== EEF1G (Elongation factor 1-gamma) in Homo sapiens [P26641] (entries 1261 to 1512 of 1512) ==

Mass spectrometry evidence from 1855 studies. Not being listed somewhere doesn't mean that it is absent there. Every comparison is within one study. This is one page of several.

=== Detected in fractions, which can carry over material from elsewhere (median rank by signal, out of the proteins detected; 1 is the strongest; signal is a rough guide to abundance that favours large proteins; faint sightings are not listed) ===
• bone marrow mesenchymal stromal cells, culture medium [rank 330 of 1900 (1 study)]
• T24 cells, extracellular matrix [rank 220 of 880 (1 study)]
• SU-DHL-5 cells, chromatin [rank 440 of 3400 (1 study)]
• cerebral cortex, microvessels [rank 580 of 6100 (1 study)]
• Ewing sarcoma xenograft tumors, plasma membrane (Homo sapiens with Mus musculus) [rank 320 of 1800 (1 study)]
• AsPC-1 cells, culture medium [rank 280 of 1300 (1 study)]
• MHCC97L cells, culture medium [rank 250 of 1100 (1 study)]
• H3255 cells, culture medium [rank 220 of 840 (1 study)]
• blood plasma, depleted of abundant proteins [rank 470 of 3500 (2 studies, 370 to 570)]
• PC-3 cells, membranes [rank 540 of 4600 (1 study)]
• monocyte-derived macrophages, culture medium [rank 240 of 930 (1 study)]
• brain microvessels, microvessels [rank 320 of 1600 (1 study)]
• HCC4006 cells, culture medium [rank 230 of 850 (1 study)]
• mesenchymal stromal cells, extracellular vesicles [rank 370 of 2200 (1 study)]
• TOM-1 cells, cell surface [rank 390 of 2300 (1 study)]
• neuroblastoma xenograft, plasma membrane [rank 530 of 4300 (1 study)]
• IMR-5 cells, plasma membrane [rank 550 of 4500 (1 study)]
• frontal cortex, aggregate-depleted supernatant [rank 320 of 1500 (1 study)]
• SEM cells, cell surface [rank 400 of 2400 (1 study)]
• gastric mucus, mucus [rank 260 of 970 (1 study)]
• P493-6 cells, membranes [rank 440 of 2700 (1 study)]
• leukocyte- and platelet-rich fibrin, culture medium [rank 250 of 900 (1 study)]
• OMM2.5 cells, extracellular vesicles [rank 340 of 1600 (1 study)]
• fibroblasts, mitochondria [rank 430 of 2300 (1 study)]
• iPSC-derived astrocytes, extracellular vesicles [rank 540 of 3600 (1 study)]
• HaCaT cells, cell surface [rank 300 of 1100 (1 study)]
• MIA PaCa-2 cells, cell surface [rank 330 of 1300 (1 study)]
• cerebral organoids, extracellular vesicles [rank 330 of 1300 (1 study)]
• BJAB cells, cell surface [rank 280 of 940 (1 study)]
• glioma cells, extracellular vesicles [rank 290 of 980 (1 study)]
• liver, RIPA-insoluble fraction [rank 370 of 1600 (1 study)]
• C91/PL cells, virions (Homo sapiens with Human T-lymphotropic virus 1) [rank 430 of 2100 (1 study)]
• hemodialysis filter membrane eluate, eluate [rank 300 of 1000 (1 study)]
• RPE1 cells, chromatin [rank 650 of 4600 (1 study)]
• amniotic fluid, extracellular vesicles [rank 620 of 4100 (2 studies, 470 to 770)]
• iPSC-derived astrocytes, culture medium [rank 550 of 3100 (1 study)]
• retinal pigment epithelium, mitochondria-enriched fraction [rank 630 of 4100 (1 study)]
• NBL-S cells, plasma membrane [rank 690 of 4800 (1 study)]
• HEK293 cells, polysome fractions 11-20 [rank 480 of 2300 (1 study)]
• N/TERT keratinocytes, cell surface [rank 540 of 2800 (1 study)]
• retina, RIPA buffer extract [rank 690 of 4600 (1 study)]
• aorta, anion exchange late peak [rank 350 of 1200 (1 study)]
• fibroblasts, mitochondria-enriched membranes [rank 570 of 3100 (1 study)]
• HAP1 cells, mitochondria [rank 540 of 2700 (1 study)]
• HEK293T cells, mitochondria [rank 560 of 2800 (1 study)]
• SH-SY5Y cells, mitochondria [rank 580 of 3000 (1 study)]
• liver, RIPA-soluble fraction [rank 500 of 2200 (1 study)]
• NLF cells, plasma membrane [rank 710 of 4300 (1 study)]
• skin, amyloid fibril extract [rank 460 of 1900 (1 study)]
• SH-SY5Y cells, cell surface [rank 530 of 2300 (1 study)]
• hippocampus, RIPA buffer extract [rank 710 of 4200 (1 study)]
• Caco-2 cells, membranes [rank 570 of 2600 (1 study)]
• lung adenocarcinoma cell lines, membranes [rank 530 of 2200 (1 study)]
• ARPE-19 cells, extracellular vesicles [rank 470 of 1700 (1 study)]
• aorta, whole extract [rank 510 of 2000 (1 study)]
• aorta, heparin cation exchange peak [rank 510 of 1900 (1 study)]
• Kelly cells, plasma membrane [rank 700 of 3400 (1 study)]
• ascites, extracellular vesicles [rank 600 of 2400 (2 studies, 320 to 870)]
• retina, lysis buffer extract [rank 830 of 4400 (1 study)]
• lung, extracellular vesicles [rank 540 of 1800 (1 study)]
• SK-N-BE(2)-C cells, plasma membrane [rank 880 of 4900 (1 study)]
• SH-SY5Y cells, plasma membrane [rank 870 of 4600 (1 study)]
• NB-EBC1 cells, plasma membrane [rank 920 of 5000 (1 study)]
• HAP1 cells, nucleus [rank 680 of 2400 (1 study)]
• K562 cells, mitochondria insoluble fraction [rank 720 of 2700 (1 study)]
• foreskin fibroblasts, nucleus [rank 970 of 4500 (1 study)]
• hippocampus, lysis buffer extract [rank 1200 of 4300 (1 study)]

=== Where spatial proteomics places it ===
• cytoplasm [MRC-5 cells, fibroblasts]

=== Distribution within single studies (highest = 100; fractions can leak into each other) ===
• HBMEC/ciB cells plasma membrane 100, HBMEC/ciB cells crude membranes 95, hCMEC/D3 cells crude membranes 56, hCMEC/D3 cells plasma membrane 47
• hepatic stellate cells 100, hepatocytes 75, liver sinusoidal endothelial cells 74, Kupffer cells 30
• epidermis 100, dermis 34, subcutis 24, stratum corneum 22
• KG-1a cells 100, MM6 cells 97, SET-2 cells 95, KG-1 cells 87, down to ME-1 cells 35
• SU.86.86 cells 100, TT cells 99, COR-L24 cells 61, KYSE-270 cells 45
• SK-BR-3 cells membranes 100, PNT2 cells membranes 91, Caco-2 cells membranes 26
• fractions of trophectoderm stem cells: whole 100, extracellular vesicles 80, nanovesicles 44
• PLC/PRF/5 cells 100, PH5CH hepatocytes 81, HLE cells 80, HLF cells 76, down to SNU-387 cells 40
• NCI-H1975 cells 100, SK-MEL-147 cells 76, LPS141 cells 68, A431 cells 66, down to SK-MEL-2 cells 39
• MM.1S cells extracellular vesicles 100, U266 cells extracellular vesicles 48, H929 cells extracellular vesicles 42
• pancreatic cancer cell lines culture medium 100, lung cancer cell lines culture medium 80, colorectal cancer cell lines culture medium 65, cancer-associated fibroblasts culture medium 52
• Panc 10.05 cells 100, SW1990 cells 75, HPAC cells 73, PANC-1 cells 61, down to MIA PaCa-2 cells 49
• PH5CM-LTb1 cells 100, PLC/PRF/5 cells 99, PH5CH-LTm cells 90, PH5CH cells 80, down to SNU-387 cells 40
• GIN28 cells 100, GIN8 cells 25, astrocytes 25, GIN31 cells 24
• GIN28 cells membranes 100, astrocytes membranes 42, GIN8 cells membranes 42, GIN31 cells membranes 33
• PANC-1 cells 100, PANC-1 and stellate cell co-culture 87, pancreatic stellate cells 48
• NIH:OVCAR-3 cells 100, CaOV3 cells 81, ES-2 cells 72, OVSAHO cells 67, down to A2780 cells 41
• gastric tumor tissue 100, gastric tumor stroma 40, gastric tumor tissue immune cells 38
• fractions of HEK293T cells: microsomes 100, whole 96, REEP5-positive ER membrane vesicles 48
• fractions of HEK293T cells: microsomes 100, whole 96, SEC61b-positive ER membrane vesicles 28

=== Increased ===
• PeS-9 (4 µM, 48 h) vs DMSO vehicle [human 22Rv1 prostate cancer cells]: 2× (n=3)
• CR-1-31-B (10 nM, 36 h) vs DMSO [human A375 melanoma cells]: 1.8× (n=4)
• CR-1-31-B (10 nM, 36 h) vs DMSO [BRAF-inhibitor-resistant human A375R melanoma cells selected with PLX4032]: 1.7× (n=4)
• actinomycin D + nutlin-3a vs untreated [human A549 lung carcinoma cells (lysate)]: 2.2× (n=3)
• EBV infection (2 days) vs uninfected [primary B cells isolated from human peripheral blood and cultured]: 1.6× (n=3)
• EBV infection (4 days) vs uninfected [primary B cells isolated from human peripheral blood and cultured]: 1.5× (n=3)
• EBV infection (7 days) vs uninfected [primary B cells isolated from human peripheral blood and cultured]: 1.5× (n=3)
• EBV infection (14 days) vs uninfected [primary B cells isolated from human peripheral blood and cultured]: 1.5× (n=3)
• EBV infection (28 days) vs uninfected [primary B cells isolated from human peripheral blood and cultured]: 1.4× (n=3)
• activated platelet-rich plasma vs platelet-poor plasma [blood plasma fractions of elderly patients after depletion of abundant proteins]: 2.9× (n=32)
• COVID-19 patients vs healthy controls [high-abundance-protein-depleted serum from adult humans]: 1.4× (n=7)
• TNT10 nanotube surface vs untreated titanium scaffold [human bone marrow mesenchymal stem cells (hBMSCs) cultured on porous Ti-6Al-4V scaffolds for 24 h]: 1.9× (n=3)
• bone marrow (immature) reticulocytes vs circulating reticulocytes [human bone marrow reticulocytes vs human circulating reticulocytes isolated from peripheral blood]: 3.6× (n=4)
• triple-negative breast tumor vs matched adjacent non-tumor tissue [surgically resected breast tissue from patients with triple-negative breast cancer]: 1.7× (n=9)
• SARS-CoV-2 infection (24 h) vs mock [human Calu-3 cells]: 2× (n=3)
• day 43 vs day 0 of differentiation [human cerebral organoids derived from stem cells]: 1.3× (n=4)
• day 70 vs day 0 of differentiation [human cerebral organoids derived from stem cells]: 1.6× (n=4)
• day 120 vs day 0 of differentiation [human cerebral organoids derived from stem cells]: 1.8× (n=4)
• subarachnoid hemorrhage vs control [cerebrospinal fluid from human patients]: 2.1× (n=4)
• colon tumour vs non-tumour mucosa [extracellular vesicles isolated from the interstitium of human colon tissue]: 1.9× (n=10)
• colorectal adenocarcinoma vs matched benign colonic mucosa [colorectal adenocarcinoma tissue of colorectal cancer patients vs colonic mucosa of colorectal cancer patients]: 1.6× (n=15)
• MG132 vs DMSO in cysteine-free medium [human HEK293T cells]: 3× (n=4)
• MLN4924 vs DMSO in cysteine-free medium [human HEK293T cells]: 1.6× (n=4)
• 10 µM tebufenpyrad (24 h) vs DMSO solvent control [culture medium of differentiated human HepaRG cells]: 3.4× (n=3)
• Inflachromene (5 days) vs untreated [proliferative early-passage human IMR90 lung fibroblasts]: 1.6× (n=3)
• aneurysm tissue without thrombus vs control aorta [infrarenal abdominal aorta tissue from human adults]: 1.7× (n=5)
• JC polyomavirus infection (day 28) vs mock infection [small extracellular vesicles from the supernatant of human iPSC-derived astrocytes]: 2.4× (n=4)
• hepatocellular carcinoma tumor vs matched adjacent non-tumor tissue [liver tissue of hepatocellular carcinoma patients]: 1.6× (n=8)
• lung adenocarcinoma vs matched adjacent normal lung [surgically resected lung tissue from lung adenocarcinoma patients]: 2.9× (n=22)
• lung tumor vs normal tumor-adjacent tissue [lung tissue of non-small cell lung cancer patients]: 1.5× (n=25)
• idiopathic pulmonary fibrosis vs non-ILD control [insoluble ECM fraction of human lung tissue]: 4.6× (n=5)
• CL1-5 cell line vs CL1-0 cell line [membrane proteins from human lung adenocarcinoma cell lines]: 2.3× (n=3)
• fibrotic honeycomb airways vs non-fibrotic control airways [airway cells laser-microdissected from human lung tissue sections]: 1.6× (n=6)
• stimulation (anti-CD3/CD28, IL-12, IL-18, 18 h) vs IL-2 only [IL-2 expanded human MAIT cells isolated from blood and cultured]: 1.5× (n=4)
• palbociclib (7 days) vs DMSO [serum-free culture medium of human MDA-MB-231 breast cancer cells]: 1.9× (n=3)
• actinomycin D (18 h) vs untreated [human MDA-MB-231 breast cancer cells]: 1.6× (n=5)
• 100 nM crenolanib vs DMSO control [extracellular vesicles secreted by human MOLM-14 acute myeloid leukemia cells]: 1.4× (n=3)
• 10 nM crenolanib plus 50 nM HPI-1 vs DMSO control [extracellular vesicles secreted by human MOLM-14 acute myeloid leukemia cells]: 1.4× (n=3)
• radioresistant OE33R vs parental radiosensitive OE33P [human OE33 oesophageal adenocarcinoma cells]: 1.8× (n=4)
• 12 h after enzymatic dissociation vs undissociated monolayer [human induced pluripotent stem cell-derived retinal pigment epithelium monolayers]: 1.6× (n=3)
• 48 h after enzymatic dissociation vs undissociated monolayer [human induced pluripotent stem cell-derived retinal pigment epithelium monolayers]: 1.8× (n=3)
• palbociclib alone (enlarged) vs palbociclib plus Torin1 for 6 days [human RPE1 cells arrested in G1 with palbociclib]: 1.4× (n=3)
• psoriatic lesional skin vs healthy skin [skin biopsies of human volunteers and psoriasis patients]: 1.6× (n=5)
• lesional vs normally looking skin of psoriasis patients [skin biopsies of human volunteers and psoriasis patients]: 1.7× (n=5)
• 7 days after wounding vs 1 day after wounding [full-thickness skin biopsies from leg wounds of healthy older adults]: 1.6× (n=14)
• recipients 4 weeks after transplantation vs donors before transplantation [urine of people in living kidney transplantation]: 2.3× (n=23)
• reconditioning with whole blood vs decellularized [tissue-engineered human veins]: 2.9× (n=15)

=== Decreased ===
• Alzheimer's disease vs age-matched controls [angular gyrus of human brain, sarkosyl-insoluble fraction]: 1.7× (n=44)
• HIV-1 and SARS-CoV-2 co-infection vs mock [primary human brain astrocytes cultured from healthy cortical tissue]: 1.5× (n=3)
• STM METTL3 inhibitor vs DMSO [cultured human cells]: 1.4× (n=4)
• 30 days of differentiation vs undifferentiated stem cells [human neocortex-derived neuroepithelial stem cell cultures]: 1.6× (n=3)
• 60 days of differentiation vs undifferentiated stem cells [human neocortex-derived neuroepithelial stem cell cultures]: 1.7× (n=3)
• 90 days of differentiation vs undifferentiated stem cells [human neocortex-derived neuroepithelial stem cell cultures]: 1.8× (n=3)
• Barrett's esophagus vs normal esophagus [esophageal biopsies from humans]: 2× (n=5)
• neoplastic parenchyma vs histologically healthy acinar parenchyma [microdissected parenchymal regions of pancreas from pancreatic ductal adenocarcinoma patients]: 2.1× (n=9)
• chronic heat stress 39 °C for 4 days vs 37 °C, wild type [human HEK293T cells]: 1.8× (n=3)
• LYSET knockout vs wild type [lysosomes purified from human HEK293T cells]: 1.6× (n=3)
• day 11 vs day 7 of culture [human hematopoietic stem cells cultured ex vivo]: 1.8× (n=4)
• day 12 of hepatogenic differentiation vs day 0 undifferentiated [human induced pluripotent stem cells undergoing hepatogenic differentiation]: 1.5× (n=4)
• poliovirus (3 h) vs mock [polysomes isolated from human Huh7 cells]: 3.7× (n=3)
• poliovirus (4 h) vs mock [polysomes isolated from human Huh7 cells]: 2.1× (n=3)
• day 2 vs day 0 of neuronal differentiation [H9 human embryonic stem cells differentiating into induced neurons by NGN2 induction]: 1.6× (n=2)
• day 4 vs day 0 of neuronal differentiation [H9 human embryonic stem cells differentiating into induced neurons by NGN2 induction]: 1.9× (n=2)
• day 6 vs day 0 of neuronal differentiation [H9 human embryonic stem cells differentiating into induced neurons by NGN2 induction]: 1.7× (n=2)
• day 8 vs day 0 of neuronal differentiation [H9 human embryonic stem cells differentiating into induced neurons by NGN2 induction]: 2.6× (n=2); this study has 2 more such comparisons
• day 60 vs day 5 of maturation, wild type [human iPSC-derived cardiomyocytes]: 2× (n=3)
• day 3 of neuronal differentiation vs undifferentiated iPSCs [human KOLF2.1J iPSCs differentiated into neurons in culture]: 1.6× (n=5)
• day 7 of neuronal differentiation vs undifferentiated iPSCs [human KOLF2.1J iPSCs differentiated into neurons in culture]: 1.7× (n=5)
• day 10 of neuronal differentiation vs undifferentiated iPSCs [human KOLF2.1J iPSCs differentiated into neurons in culture]: 1.5× (n=5)
• day 5 vs day 0 of doxycycline-induced NGN3 differentiation [human NGN3-inducible iPSC-derived neurons (NGN3m line) differentiated in culture]: 1.9× (n=3)
• day 7 of differentiation vs day 0 iPSCs [human Ff-I01 iPSCs differentiated into hepatocyte-like cells in 2D culture]: 1.4× (n=3)
• day 13 of differentiation vs day 0 iPSCs [human Ff-I01 iPSCs differentiated into hepatocyte-like cells in 2D culture]: 1.4× (n=3)
• PMA vs untreated, in SNORD127-inactivated cells [human K562 cells with SNORD127 gene inactivated]: 1.5× (n=3)
• 100 nM CG-428 (2 h) vs DMSO [human KM-12 colorectal cancer cells]: 1.7× (n=3)
• differentiation day 3 (72 h) vs proliferating myoblasts (day -1) [immortalized human KM155C25 skeletal muscle satellite cells]: 1.5× (n=3)
• differentiation day 4 (96 h) vs proliferating myoblasts (day -1) [immortalized human KM155C25 skeletal muscle satellite cells]: 1.5× (n=3)
• day 15 of differentiation vs day 0, wild type [human LUHMES cells differentiated towards neurons in culture]: 1.6× (n=3)
• long-term estrogen-deprived (LTED) vs parental, both serum-starved and unstimulated [human MCF7 breast cancer cells]: 1.5× (n=3)
• long-term estrogen-deprived (LTED) cells in their own estrogen-free medium vs parental cells in normal medium [human MCF7 breast cancer cells]: 1.8× (n=3)
• long-term estrogen deprivation vs parental regular medium [human MCF7 breast cancer cells]: 1.8× (n=3)
• acinar cell carcinoma vs normal [formalin-fixed paraffin-embedded pancreas tissue from people]: 1.8× (n=9)
• pancreatoblastoma vs normal [formalin-fixed paraffin-embedded pancreas tissue from people]: 2.7× (n=9)
• pancreatic ductal adenocarcinoma vs normal [formalin-fixed paraffin-embedded pancreas tissue from people]: 2.6× (n=9)
• PDGFB vs DMSO [conditioned medium of human pancreatic stellate cells]: 1.5× (n=3)
• 5 uM brequinar (7 days) vs DMSO [human PaTu-8902 pancreatic cancer cells]: 1.3× (n=3)
• 5 uM brequinar (24 h) vs DMSO [human PaTu-8988T pancreatic cancer cells]: 1.4× (n=3)
• day 3 vs day 0 of neuronal induction, 2D culture [human ReNcell neural stem cells differentiated into neurons]: 1.4× (n=2)
• day 8 vs day 0 of neuronal induction, 2D culture [human ReNcell neural stem cells differentiated into neurons]: 1.5× (n=2)
• day 18 vs day 0 of neuronal induction, 2D culture [human ReNcell neural stem cells differentiated into neurons]: 1.5× (n=2)
• 0.22 um filtration vs non-processed [stimulated whole saliva pooled from healthy adult volunteers]: quantified only in Non-processed (n=3)
• 1 month after non-surgical periodontal treatment vs before treatment [saliva of adults with stage III grade C periodontitis]: 1.9× (n=10)
• 6 months after non-surgical periodontal treatment vs before treatment [saliva of adults with stage III grade C periodontitis]: 2× (n=10)
• leiomyosarcoma vs undifferentiated pleomorphic sarcoma [formalin-fixed paraffin-embedded soft tissue sarcoma tumours from patients]: 1.9× (n=10)
• TNF plus cycloheximide (24 h) vs before treatment [culture supernatant of human THP-1 cells]: 1.5× (n=4)
• U266 EVs vs MM.1s EVs [extracellular vesicles from human U266 multiple myeloma cells vs extracellular vesicles from human MM.1s multiple myeloma cells]: 2.1× (n=3)

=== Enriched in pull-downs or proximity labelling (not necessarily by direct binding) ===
• GFP-USP11(C318S) pull-down vs GFP alone [anti-GFP pull-downs from human 293 cells]: quantified only in USP11 C318S (n=3)
• HA-SARS-CoV-2 ORF3 pull-down vs control pull-down [anti-HA pull-downs from human A549 cells expressing HA-tagged viral proteins]: 2.4× (n=4)
• LncPTEN1 RNA pull-down vs control pull-down [RNA pull-downs from human A549 lung cancer cell lysates]: 3× (n=3)
• PLIN1-APEX2 labeling vs negative control without H2O2, both with forskolin [neutravidin pull-downs of biotinylated proteins from human adipocytes differentiated in culture from adipose-derived progenitor cells]: 3.6× (n=3)
• IL-12alpha co-IP vs empty vector, both UV-irradiated [co-immunoprecipitates from transfected human cells]: 2.7× (n=3)
• IL-23alpha co-IP vs empty vector, both UV-irradiated [co-immunoprecipitates from transfected human cells]: 3.7× (n=3)
• APEX-KCNK3 pull-down vs YFP or empty-vector control [streptavidin pull-downs of biotinylated proteins from human cells expressing APEX constructs]: 2.7× (n=3)
• Sid bait pull-down vs resin without bait, untreated cells [Sid-bait resin pull-downs from human cultured cells]: 4.7× (n=3)
• Sid bait pull-down vs resin without bait, monensin-treated cells [Sid-bait resin pull-downs from human cultured cells]: 5× (n=3)
• V5-MOSPD2 pull-down vs untagged control pull-down [anti-V5 nanobody pull-downs from Toxoplasma gondii ME49-infected human foreskin fibroblasts]: quantified only in V5-MOSPD2 bait (n=2)
• IQGAP3 promoter region 2 DNA pull-down vs control pull-down [biotinylated DNA pull-downs from nuclear extracts of human glioblastoma stem cells]: 5.7× (n=2)
• anti-Protrudin immunoprecipitation vs no-antibody control [immunoprecipitates from DSP-crosslinked human HCT116 cells]: 3.1× (n=3)
• DDX5 IP vs IgG IP, mock-infected [anti-DDX5 immunoprecipitates from human HCT116 cells]: quantified only in Mock DDX5 (n=2)
• EdU-biotin nascent DNA pull-down vs no biotin-azide control [nascent DNA iPOND pull-downs from human HCT116 cells]: 2.2× (n=3)
• wild-type FUBI-eS30-StHA pull-down vs HASt-GFP pull-down [StrepTactin pull-downs from human HEK293 Flp-In T-REx cells]: 7.9× (n=3)
• nsp1-BioID2 pull-down vs BioID2-HA control pull-down [streptavidin pull-downs of biotinylated proteins from human HEK293 cells expressing BioID2 fusions]: 3.9× (n=2)
• FLAG-POLR3B R103H pull-down vs empty FLAG vector, both with riluzole [anti-FLAG pull-downs from human HEK293 cells transfected with FLAG-tagged constructs]: 2.2× (n=3)
• 10 µM P2:9 probe vs DMSO without probe [streptavidin pull-downs of probe-labeled proteins from HEK293 cell lysate]: 2.3× (n=4, technical repeats)
• 10 µM P4:30 probe vs DMSO without probe [streptavidin pull-downs of probe-labeled proteins from HEK293 cell lysate]: 2.4× (n=4, technical repeats)
• anti-CCT3 IP vs mock IgG IP, cytoplasmic fraction [pull-downs from the cytoplasmic fraction of DSP-crosslinked human HEK293-F cells]: 2.1× (n=4)
• SETD1A IP vs IgG control IP [endogenous immunoprecipitations from human HEK293T cells]: quantified only in SETD1A IP (n=3)
• FLAG-GABARAPL1 Y49A/L50A mutant pull-down vs control [anti-FLAG pull-downs from human HEK293T cells]: 22× (n=2)
• StrepII-GIGYF2 pull-down vs mock transfection beads [StrepII pull-downs from human HEK293T cells]: 2.3× (n=3)
• FLAG-YARS1 pull-down vs FLAG tag alone [anti-FLAG pull-downs from human HEK293T cells transfected with FLAG-tagged YARS1 vs anti-FLAG pull-downs from human HEK293T cells transfected with FLAG tag only]: 3.3× (n=3)
• induced MC089-FLAG pull-down vs empty vector pull-down [anti-FLAG pull-downs from human HEK293T cells]: 2.3× (n=4)
• HA-FBXO31(ΔF-box) pull-down vs no-bait control, untreated cells [anti-HA pull-downs from FBXO31-knockout human HEK293T cells expressing HA-FBXO31(ΔF-box) vs FBXO31-knockout human HEK293T cells without HA-tagged bait, anti-HA pull-downs]: 3.3× (n=3)
• AIFM1-HA pull-down vs mock [anti-HA pull-downs from human HEK293T AIFM1 knockout cells]: 3.5× (n=4)
• E6AP-Ub conjugate pull-down vs empty beads [Strep-Tactin XT pull-downs from human HEK293T cell lysate]: 2.3× (n=3)
• E6AP-Ub conjugate pull-down vs ubiquitin bait pull-down [Strep-Tactin XT pull-downs from human HEK293T cell lysate]: 2.1× (n=3)
• AKAP2 pull-down vs empty vector pull-down [Strep-Tactin pull-downs from human HEK293T cells]: 2.4× (n=3)
• BBS6-GFP pull-down vs GFP alone [anti-GFP pull-downs from human HEK293T cells transfected with GFP constructs]: 2.5× (n=4)
• ISG15 pull-down in wild-type vs UBE2L6 (UBC8) knockout cells [anti-ISG15 immunoprecipitates from human MDA-MB-231 breast cancer cells]: quantified only in wild type (n=2)
• IFNAR1-TurboID vs Lyn11-GFP-TurboID, both with IFN-α2 for 20 min [streptavidin pull-downs of biotinylated proteins from human MRC-5/hTERT lung fibroblasts expressing TurboID fusions]: 6.7× (n=3)
• IFNAR1-TurboID vs Lyn11-GFP-TurboID, both with IFN-α2 for 60 min [streptavidin pull-downs of biotinylated proteins from human MRC-5/hTERT lung fibroblasts expressing TurboID fusions]: 3.9× (n=3)
• IFNAR2-TurboID vs Lyn11-GFP-TurboID, both with IFN-α2 for 20 min [streptavidin pull-downs of biotinylated proteins from human MRC-5/hTERT lung fibroblasts expressing TurboID fusions]: 21× (n=3)
• IFNAR2-TurboID vs Lyn11-GFP-TurboID, both with IFN-α2 for 60 min [streptavidin pull-downs of biotinylated proteins from human MRC-5/hTERT lung fibroblasts expressing TurboID fusions]: 24× (n=3)
• TMEM9B-AS1 RNA pull-down vs negative control RNA pull-down [RNA pull-downs from differentiated primary human skeletal muscle myotubes]: 3.4× (n=3)
• anti-GR pull-down vs rabbit IgG pull-down, vehicle-treated cells [chromatin RIME pull-downs from human NALM6 B-cell acute lymphoblastic leukemia cells]: quantified only in GR vehicle (n=3)
• anti-phospho-STAT3 (Y705) pull-down vs IgG control pull-down, scrambled siRNA [pull-downs from human primary CD4+ T cells differentiated in culture into Th17 cells]: quantified only in Scrambled pSTAT3 (n=4)
• poly(I:C) vs poly(C) [nucleic acid affinity pull-downs from lysates of human THP-1 cells]: 4.8× (n=4)

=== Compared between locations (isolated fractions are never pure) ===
• EV-rich SEC fraction vs bulk protein SEC fraction [Homo sapiens ascites]: 8× higher (n=12)
• density fraction 8 vs fraction 1 [extracellular vesicles isolated by density gradient from postmortem brain tissue of individuals with Alzheimer's disease]: 2.2× lower (n=5)
• P1 subpopulation vs unfractionated bulk sEVs [Homo sapiens cardiac progenitor cells extracellular vesicles]: 1.7× lower (n=4)
• nucleus vs cytosol, resting cells [Homo sapiens CD4+ T cells]: 3.3× lower (n=3)
• membrane/organelle fraction vs cytosol, resting cells [Homo sapiens CD4+ T cells]: 2.7× lower (n=3)
• nucleus vs cytoplasm in mock-infected cells [Homo sapiens cultured cells]: 4.7× lower (n=4)
• non-vesicular fraction vs small EVs [conditioned medium of human DiFi colorectal cancer cells grown in a 3D hollow-fiber bioreactor]: 2× higher (n=4)
• nuclear vs cytoplasmic fraction, mock-infected [Homo sapiens foreskin fibroblasts]: 9.1× lower (n=3)
• tumor cell regions vs cancer-associated fibroblast regions [Homo sapiens]: 2.5× higher (n=3)
• HBMEC/ciB vs hCMEC/D3 plasma membrane [Homo sapiens plasma membrane]: 2.1× higher (n=3)
• nuclear fraction vs cytoplasmic fraction [Homo sapiens HEK293F cells]: 4.1× lower (n=4)
• HepG2 cells vs PH5CH hepatocytes [Homo sapiens]: 1.5× lower (n=3)
• extracellular vesicle fraction vs soluble factor fraction [serum-free conditioned medium of human MRC5 lung fibroblasts]: 1.9× lower (n=5)
• islets vs exocrine tissue, non-pregnant [Homo sapiens]: 1.8× lower (n=6)
• PC3 vs 22RV1 cells, both vehicle controls in full medium [Homo sapiens]: 3.4× higher (n=2)
• RKO cells vs iPSCs [Homo sapiens]: 1.6× higher (n=3)
• tumor cell compartment vs stroma compartment, primary tumor [Homo sapiens]: 3.9× higher (n=12)
• small extracellular vesicles vs cell lysate [human SW480 colorectal cancer cells]: 3.4× lower (n=3)
• large extracellular vesicles vs cell lysate [human SW480 colorectal cancer cells]: 2.4× lower (n=3)
• small extracellular vesicles vs cell lysate [human SW620 colorectal cancer cells]: 5.3× lower (n=3)
• large extracellular vesicles vs cell lysate [human SW620 colorectal cancer cells]: 2.3× lower (n=3)
• fibroblast-like synoviocytes vs mesenchymal stromal cells [Homo sapiens]: 1.5× lower (n=5)
• extruded nanovesicles vs whole cell lysate [Homo sapiens trophectoderm stem cells]: 2.5× lower (n=5)

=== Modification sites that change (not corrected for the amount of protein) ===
• K212 ubiquitination (GlyGly-Lys) (P26641): SARS-CoV-2 infection (24 h) vs mock [human A549-ACE2 cells]: 1.6× higher (n=4)
• K434 acetylation (P26641): HDAC3 knockout with catalytically inactive HDAC3 vs wild type [human HAP1 cells]: 1.4× higher (n=3)
• S179 phosphorylation (P26641): 10% serum (10 min) vs untreated [human HaCaT cells]: 18× higher (n=4)
• T230 phosphorylation (P26641): vvDD-IL2 vaccinia virus infection vs mock [human PANC-1 pancreatic carcinoma cells]: 1.5× lower (n=4)
• T46 phosphorylation (P26641): okadaic acid vs untreated [human retinal pigment epithelial cells]: 1.4× lower (n=3)
• T46 phosphorylation (P26641): 2 µM rosiglitazone vs solvent control [differentiated human SGBS adipocytes at day 12]: 2.9× higher (n=4)